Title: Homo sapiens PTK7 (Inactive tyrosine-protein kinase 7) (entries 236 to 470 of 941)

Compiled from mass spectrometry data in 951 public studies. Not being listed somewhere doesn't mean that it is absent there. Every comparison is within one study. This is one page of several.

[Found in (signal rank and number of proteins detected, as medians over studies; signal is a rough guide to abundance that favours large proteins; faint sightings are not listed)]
- SCaBER cells  no. 1700 of 5400 (1 study)
- SK-N-BE(2) cells (Homo sapiens with Human alphaherpesvirus 3)  no. 1700 of 5600 (1 study)
- colorectal cancer organoids  no. 1800 of 6200 (3 studies, 180 to 2400)
- MEL202 R625G-DEG cells  no. 2000 of 7900 (1 study)
- LM2 cells  no. 2000 of 7400 (1 study)
- HaCaT cells (Homo sapiens with Human alphaherpesvirus 1)  no. 1700 of 5800 (1 study)
- iPS cells  no. 1400 of 3800 (4 studies, 1200 to 1700)
- urothelial tumor cells  no. 1400 of 3700 (1 study)
- HSC-6 cells  no. 1300 of 3200 (1 study)
- NT2-D1 cells  no. 1600 of 4800 (1 study)
- differentiated neural progenitor cells  no. 1800 of 5900 (1 study)
- hepatic stellate cells  no. 1900 of 6400 (1 study)
- dental pulp stem cells  no. 1500 of 4400 (1 study)
- lung  no. 1600 of 4700 (7 studies, 710 to 2700)
- cultured adipocytes  no. 1800 of 6000 (1 study)
- ReN-derived astrocytes  no. 1100 of 2300 (1 study)
- mesenchymal stem cells  no. 1600 of 4800 (4 studies, 1200 to 2500)
- urothelial cells (Homo sapiens with BK polyomavirus)  no. 2100 of 7500 (1 study)
- induced neurons  no. 1800 of 5900 (5 studies, 1200 to 3200)
- Hs68 cells  no. 800 of 1200 (1 study)
- skin tumor  no. 1900 of 6500 (1 study)
- MDA-MB-231 cells  no. 1700 of 5100 (23 studies, middle half 1400 to 2300)
- hCMEC/D3 cells  no. 1800 of 5500 (2 studies, 1300 to 2300)
- KARPAS-45 cells  no. 1400 of 3400 (1 study)
- RERF-LC-KJ cells  no. 1400 of 3300 (1 study)
- prostate cancer organoids  no. 2000 of 7100 (1 study)
- HAP1 cells  no. 2000 of 7000 (12 studies, middle half 1700 to 2600)
- olfactory mucosa  no. 1400 of 3300 (1 study)
- KBM-7 cells  no. 2100 of 7500 (1 study)
- NCH82 cells  no. 1200 of 2600 (1 study)
- Ewing sarcoma cells  no. 2100 of 7300 (1 study)
- SGBS preadipocytes  no. 1300 of 2600 (1 study)
- PEO1 cells  no. 2000 of 6300 (1 study)
- HPB-ALL cells  no. 1400 of 3200 (1 study)
- skeletal muscle myotubes  no. 1400 of 3300 (1 study)
- HEK293 cells  no. 2000 of 6500 (40 studies, middle half 1700 to 2600)
- organotypic epidermis  no. 2000 of 6700 (1 study)
- skin  no. 1600 of 4100 (6 studies, 920 to 2900)
- meibomian gland carcinoma cells  no. 1500 of 3800 (1 study)
- esophagus  no. 1700 of 4600 (4 studies, 920 to 2900)
- Caco-2 cells  no. 1700 of 4900 (4 studies, 1200 to 1800)
- T47D cells  no. 1900 of 5900 (3 studies, 1100 to 2400)
- NCI-H1568 cells  no. 2100 of 7200 (1 study)
- PC-3 cells  no. 2000 of 6400 (7 studies, 710 to 3900)
- AGS cells  no. 1800 of 5300 (3 studies, 1700 to 2800)
- SNU-C5 cells (Homo sapiens with Escherichia coli)  no. 2400 of 9100 (1 study)
- 92-1 cells  no. 1400 of 2900 (1 study)
- EGI-1 cells  no. 1900 of 5800 (1 study)
- LOUCY cells  no. 1500 of 3600 (1 study)
- LS180 cells  no. 2700 of 11000 (1 study)
- SU-DIPGXIII cells  no. 1300 of 2600 (1 study)
- mammary epithelial and breast cancer cell lines  no. 1700 of 4300 (1 study)
- BT40 cells  no. 1700 of 4600 (1 study)
- glioblastoma stem cells  no. 1400 of 2900 (2 studies, 760 to 2000)
- podocytes  no. 1300 of 2700 (2 studies, 1100 to 1600)
- epidermis  no. 1300 of 2400 (2 studies, 1200 to 1300)
- SNU-C5 cells  no. 2300 of 8000 (1 study)
- HGEK-16 gingival keratinocytes (Homo sapiens with Aggregatibacter aphrophilus)  no. 1500 of 3300 (1 study)
- kidney tubulointerstitium  no. 2200 of 6800 (1 study)
- HFF-1 cells (Homo sapiens with Monkeypox virus)  no. 1500 of 3000 (1 study)
- adipose-derived stem cells  no. 1500 of 3100 (1 study)
- Hep3B2.1-7 cells  no. 2200 of 6600 (1 study)
- cortical organoids  no. 1900 of 4900 (3 studies, 1700 to 2700)
- prostate cancer cells  no. 2500 of 8400 (2 studies, 2400 to 2500)
- NIH:OVCAR-3 cells  no. 1900 of 4900 (1 study)
- intestine  no. 1400 of 2600 (1 study)
- liver metastasis  no. 2300 of 7000 (1 study)
- bronchoalveolar lavage fluid  no. 1200 of 2000 (1 study)
- HSMM-C3 cells  no. 1700 of 4100 (1 study)
- heart  no. 1400 of 2800 (1 study)
- DLD-1 cells  no. 1800 of 4600 (7 studies, 1400 to 2400)
- dermal lymphatic endothelial cells  no. 1900 of 4600 (1 study)
- MCF7 and T47D cells  no. 2400 of 7400 (1 study)
- IGROV1 cells  no. 2000 of 5200 (1 study)
- N/TERT keratinocytes  no. 1900 of 4700 (1 study)
- MD55A3 cells  no. 2400 of 7700 (1 study)
- SK-N-BE(2)-C cells  no. 1900 of 4700 (1 study)
- melanoma tumor  no. 1400 of 2700 (1 study)
- tumor interstitial fluid  no. 1300 of 2200 (1 study)
- epidermal keratinocytes  no. 1600 of 3400 (2 studies, 1200 to 2000)
- aortic valve  no. 1700 of 3800 (1 study)
- HGEK-16 gingival keratinocytes (Homo sapiens with Aggregatibacter actinomycetemcomitans)  no. 1600 of 3300 (1 study)
- pancreatic neuroendocrine neoplasm  no. 2300 of 7000 (1 study)
- iPSC-derived midbrain dopaminergic neurons  no. 2300 of 6800 (2 studies, 1500 to 3100)
- patient-derived tumoroids  no. 2300 of 6600 (1 study)
- RPE1 cells  no. 1900 of 4600 (3 studies, 1200 to 2800)
- 293T cells (Homo sapiens with Severe acute respiratory syndrome coronavirus 2)  no. 2400 of 7600 (1 study)
- iPSC-derived cortical neurons  no. 2100 of 5500 (2 studies, 1600 to 2500)
- Panc-1 cells  no. 2200 of 6200 (6 studies, 1200 to 3000)
- blood platelets  no. 1800 of 4100 (1 study)
- hepatocyte-like cells  no. 1600 of 3300 (1 study)
- JHOC-5 cells  no. 2300 of 6900 (2 studies, 2300 to 2400)
- colorectal tumor  no. 2200 of 6100 (3 studies, 2100 to 3200)
- metastatic tumor  no. 1300 of 2100 (1 study)
- CaOV3 cells  no. 2000 of 5000 (1 study)
- ACHN cells  no. 1700 of 3400 (1 study)
- pericytes  no. 2300 of 6500 (1 study)
- NCI-H1975 cells  no. 2600 of 7900 (1 study)
- CCRF-CEM cells  no. 1800 of 3600 (1 study)
- epithelium overlying fibroblastic foci  no. 1500 of 2500 (1 study)
- Caco-2 cells (Homo sapiens with Severe acute respiratory syndrome coronavirus 2)  no. 2100 of 5100 (4 studies, 1200 to 2500)
- cardiac fibroblasts  no. 1700 of 3200 (2 studies, 810 to 2500)
- 22Rv1 cells  no. 2300 of 6000 (2 studies, 2100 to 2400)
- QH cells  no. 1700 of 3500 (1 study)
- Calu-3 cells  no. 2500 of 7400 (2 studies, 1800 to 3300)
- T-REx-293 cells  no. 2500 of 7100 (2 studies, 2200 to 2800)
- trophectoderm-like cells  no. 2700 of 8600 (1 study)
- melanoma  no. 2300 of 6100 (2 studies, 2100 to 2500)
- 293T cells  no. 2200 of 5400 (2 studies, 1900 to 2400)
- HUVEC  no. 2600 of 7500 (4 studies, 2300 to 3700)
- frontal lobe  no. 1600 of 3000 (1 study)
- NBL-S cells  no. 1900 of 3900 (1 study)
- neural stem cell spheroids  no. 1500 of 2600 (1 study)
- lung tumor  no. 2000 of 4700 (5 studies, 500 to 2500)
- kidney tubules  no. 2100 of 5000 (1 study)
- CuFi-5 cells  no. 1800 of 3700 (1 study)
- UPMD2 cells  no. 1700 of 3200 (1 study)
- dermal microvascular endothelial cells  no. 2500 of 6700 (2 studies, 2400 to 2500)
- luminal progenitor cells  no. 2300 of 5800 (1 study)
- synovial membrane  no. 2500 of 7000 (1 study)
- pancreatic duct-like organoids  no. 2200 of 5200 (2 studies, 2100 to 2300)
- myotubes  no. 1500 of 2500 (3 studies, 920 to 1900)
- VM-Cub-1 cells  no. 1500 of 2400 (1 study)
- HEK293 Flp-In cells  no. 2800 of 8400 (1 study)
- thyroid gland  no. 2000 of 4100 (2 studies, 1800 to 2200)
- telencephalic organoids  no. 2400 of 5900 (1 study)
- LNCaP cells  no. 2500 of 6300 (5 studies, 1100 to 3400)
- prostate  no. 2100 of 4700 (2 studies, 1600 to 2600)
- fibroblasts (Homo sapiens with Human betaherpesvirus 5)  no. 2600 of 6900 (1 study)
- KCNR cells  no. 2900 of 8700 (1 study)
- HMEC-1 cells  no. 1800 of 3300 (1 study)
- uterine fluid  no. 1500 of 2400 (1 study)
- intestinal epithelial cell monolayers  no. 2300 of 5500 (1 study)
- iPSC-derived neurons  no. 2600 of 6800 (6 studies, 1200 to 3500)
- urothelial tumoroids  no. 2000 of 3800 (1 study)
- HEK293T cells  no. 2400 of 5800 (34 studies, middle half 1900 to 2800)
- LUHMES cells  no. 2200 of 4700 (2 studies, 2100 to 2200)
- A431/CCKBR cells  no. 1900 of 3500 (1 study)
- Huh7 cells (Homo sapiens with Severe acute respiratory syndrome coronavirus 2)  no. 2400 of 5900 (2 studies, 1400 to 3500)
- iPSC-derived dopaminergic neurons  no. 3000 of 8800 (1 study)
- NCI-H2030 cells  no. 2500 of 6200 (1 study)
- T-ALL cells  no. 2800 of 7500 (1 study)
- KGN cells  no. 2000 of 4100 (3 studies, 890 to 2600)
- RKO cells  no. 2500 of 5900 (7 studies, 860 to 3800)
- honeycomb cyst airway  no. 1900 of 3500 (1 study)
- NCI-H838 cells  no. 1800 of 3100 (1 study)
- epidermis of skin equivalent  no. 2000 of 3700 (1 study)
- pancreatic islets  no. 2500 of 5800 (2 studies, 2200 to 2700)
- kidney cortex  no. 2600 of 6200 (1 study)
- OV81.2 cells  no. 2800 of 7200 (1 study)
- VCaP cells  no. 2600 of 6300 (2 studies, 2600 to 2700)
- pancreatic tumor epithelium  no. 1900 of 3200 (1 study)
- pericytes (Homo sapiens with Severe acute respiratory syndrome coronavirus 2)  no. 2700 of 6500 (1 study)
- MIA PaCa-2 cells  no. 2800 of 6800 (5 studies, 1800 to 4900)
- RPTEC/TERT1 cells  no. 2100 of 4000 (1 study)
- P12-ICHIKAWA cells  no. 1900 of 3300 (1 study)
- exocrine pancreas parenchyma  no. 1700 of 2500 (1 study)
- pericytes (Homo sapiens with Human immunodeficiency virus 1 with Severe acute respiratory syndrome coronavirus 2)  no. 2700 of 6500 (1 study)
- alveolar type 2 epithelial cells  no. 1700 of 2600 (1 study)
- colon cancer cells  no. 2700 of 6100 (1 study)
- HD-MB03 cells  no. 2200 of 4300 (2 studies, 1700 to 2700)
- stem cell-derived islets  no. 2300 of 4700 (1 study)
- bladder cancer cell lines  no. 2400 of 4900 (1 study)
- bronchial epithelial cells  no. 2300 of 4600 (2 studies, 2200 to 2500)
- brown adipocytes  no. 1900 of 3100 (1 study)
- SUP-T1 cells  no. 1900 of 3100 (1 study)
- HCC1937 cells  no. 2200 of 4100 (1 study)
- C3A cells  no. 2100 of 3400 (1 study)
- limbal epithelial stem cells  no. 2300 of 4100 (1 study)
- diffuse intrinsic pontine glioma cells  no. 2200 of 3800 (1 study)
- K562 cells  no. 3200 of 7900 (6 studies, 1300 to 5000)
- WPMY-1 cells  no. 2000 of 3100 (1 study)
- DKFZ-BT40 cells  no. 2700 of 5600 (1 study)
- Jurkat cells  no. 3000 of 7100 (10 studies, middle half 2800 to 3600)
- HEK293A cells  no. 2400 of 4400 (1 study)
- craniopharyngioma  no. 2200 of 3600 (1 study)
- pluripotent stem cells  no. 2700 of 5600 (1 study)
- MCF-7 cells  no. 3100 of 7000 (14 studies, middle half 2200 to 4200)
- epithelial cells  no. 1900 of 2900 (1 study)
- LGG275 astrocytoma cells  no. 2700 of 5300 (1 study)
- low-grade serous ovarian carcinoma cell lines  no. 2700 of 5500 (1 study)
- LS174T cells  no. 2900 of 6000 (1 study)
- SEM cells  no. 3300 of 8100 (1 study)
- liver endothelial cells  no. 3400 of 8400 (1 study)
- iPSC-derived macrophages  no. 3600 of 9100 (1 study)
- SW1990 cells  no. 3100 of 7000 (1 study)
- HT-1080 cells  no. 3500 of 8500 (2 studies, 3400 to 3500)
- PEER cells  no. 2200 of 3400 (1 study)
- granulosa cells  no. 2700 of 5200 (2 studies, 2600 to 2800)
- renal proximal tubular epithelial cells  no. 3300 of 7500 (1 study)
- bronchial epithelial cells (Homo sapiens with Severe acute respiratory syndrome coronavirus 2)  no. 2800 of 5400 (1 study)
- cultured breast cell line  no. 3200 of 6900 (1 study)
- brain endothelial cells  no. 3500 of 8500 (1 study)
- SCC61 cells  no. 2200 of 3300 (1 study)
- Mast97 cells  no. 3600 of 8700 (1 study)
- bronchial epithelial cells (Homo sapiens with Severe acute respiratory syndrome-related coronavirus)  no. 2900 of 5400 (1 study)
- aortic endothelial cells  no. 3600 of 8600 (1 study)
- cholangiocytes  no. 3400 of 7500 (1 study)
- NLF cells  no. 2300 of 3600 (1 study)
- renal proximal tubular epithelial cells (Homo sapiens with BK polyomavirus)  no. 3400 of 7500 (1 study)
- cancer cell lines  no. 3300 of 6900 (2 studies, 2400 to 4200)
- testis  no. 3000 of 5700 (1 study)
- cardiac organoids  no. 2900 of 5200 (2 studies, 2300 to 3500)
- patient-derived glioblastoma cells  no. 2500 of 4100 (1 study)
- cardiac microtissue  no. 2300 of 3300 (1 study)
- colon  no. 2700 of 4800 (3 studies, 680 to 3200)
- Huh7 cells  no. 3500 of 7600 (3 studies, 980 to 4300)
- kidney  no. 2700 of 4500 (3 studies, 2300 to 2700)
- K029A cells  no. 3300 of 6600 (1 study)
- aortic smooth muscle cells  no. 2900 of 5300 (1 study)
- pancreas  no. 3200 of 6300 (2 studies, 3000 to 3300)
- liver spheroids  no. 3100 of 5900 (1 study)
- OKF6/TERT1 cells  no. 2600 of 4100 (1 study)
- skin-derived mast cells  no. 2600 of 4100 (1 study)
- thoracic aorta  no. 3400 of 6800 (1 study)
- HEK293T cells (Homo sapiens with Severe acute respiratory syndrome coronavirus 2)  no. 3000 of 5200 (1 study)
- skin organoid epidermis  no. 3400 of 7100 (1 study)
- 1321N1 cells  no. 4300 of 11000 (1 study)
- cultured cancer cells  no. 3700 of 8300 (1 study)
- SW480 and SW620 cells  no. 2500 of 3700 (1 study)
- tumor pericytes  no. 3100 of 5600 (1 study)
- SNU-423 cells  no. 3300 of 6600 (1 study)
- urinary bladder  no. 2800 of 4600 (1 study)
- THP-1 cells  no. 3200 of 6100 (3 studies, 1200 to 3900)
- colorectal adenoma  no. 3000 of 5200 (2 studies, 2500 to 3500)
- MAST109 cells  no. 3900 of 8700 (1 study)
- Kasumi-1 cells  no. 2800 of 4500 (3 studies, 2500 to 3400)
- 143B cells  no. 2800 of 4500 (1 study)
- articular chondrocytes  no. 3500 of 7200 (1 study)
- SK-MEL-147 cells  no. 3700 of 8000 (1 study)
- colon mucosa  no. 2900 of 4600 (2 studies, 2800 to 2900)
- hippocampal graft (Homo sapiens with Mus musculus)  no. 3700 of 7600 (1 study)
- brain  no. 3300 of 5700 (2 studies, 3100 to 3400)
- MFM223 and MDA-MB-231 cells  no. 3600 of 6900 (1 study)
- A549-ACE2 cells  no. 3100 of 5100 (1 study)